## Proteins UV-crosslinked to the lncRNA mimi in adult Drosophila melanogaster heads

The long noncoding RNA mimi scaffolds large cytoplasmic ribonucleoprotein granules in fly neurons. To find proteins that bind it directly, adult fly heads were UV-irradiated to covalently link RNA to contacting proteins. mimi was then captured from head lysate with biotinylated antisense DNA probes and released by RNase digestion. Identical purifications from heads that were not irradiated serve as the background control.

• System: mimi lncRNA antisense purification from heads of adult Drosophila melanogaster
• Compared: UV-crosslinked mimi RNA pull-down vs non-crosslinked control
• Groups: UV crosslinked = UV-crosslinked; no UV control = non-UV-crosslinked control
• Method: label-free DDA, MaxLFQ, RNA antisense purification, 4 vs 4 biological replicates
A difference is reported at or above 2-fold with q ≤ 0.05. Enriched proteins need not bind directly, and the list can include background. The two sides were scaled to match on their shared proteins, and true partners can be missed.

Of 17 proteins compared, 4 were enriched.

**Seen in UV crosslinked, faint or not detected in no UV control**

| Gene | Name | Replicates detected |
| --- | --- | --- |
| eEF1alpha2/eEF1alpha1 | Elongation factor 1-alpha 2 | 4/4 |
| Prx2 | Peroxiredoxin 2 | 4/4 |
| elav | Protein elav | 4/4 |
| fne | ELAV-like protein 4 | 4/4 |

ELAV and FNE belong to the neuronal ELAV-like family of RNA-binding proteins, and both were detected only after crosslinking. ELAV itself is nuclear and may contact mimi before the RNA leaves the nucleus. Elongation factor 1-alpha and peroxiredoxin 2 are very abundant proteins and may partly reflect background carried through the capture, and only a small set of proteins was quantified overall.